Schizosaccharomyces pombe dea2, Adenine deaminase [Q9P6I7]

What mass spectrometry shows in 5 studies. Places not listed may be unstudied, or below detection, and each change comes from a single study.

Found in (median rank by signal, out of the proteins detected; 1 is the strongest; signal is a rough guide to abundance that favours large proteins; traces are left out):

- cultured cells [#1400 of 3000 (2 studies, 1000 to 1800)]

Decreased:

- phosphate-free medium for 4 h vs before starvation, in Schizosaccharomyces pombe whole-cell lysates: 1.4-fold
- phosphate-free medium for 8 h vs before starvation, in Schizosaccharomyces pombe whole-cell lysates: 1.6-fold
- phosphate-free medium for 12 h vs before starvation, in Schizosaccharomyces pombe whole-cell lysates: 2.1-fold
- phosphate-free medium for 24 h vs before starvation, in Schizosaccharomyces pombe whole-cell lysates: 3.2-fold

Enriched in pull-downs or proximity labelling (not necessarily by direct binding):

- Hap2-GFP pull-down vs untagged control, in anti-GFP pull-downs from fission yeast cells: 2-fold (n=3)
- Epe1ΔN150-GFP pull-down vs untagged control, in anti-GFP pull-downs from Schizosaccharomyces pombe cells: quantified only in Epe1ΔN150-GFP (n=3)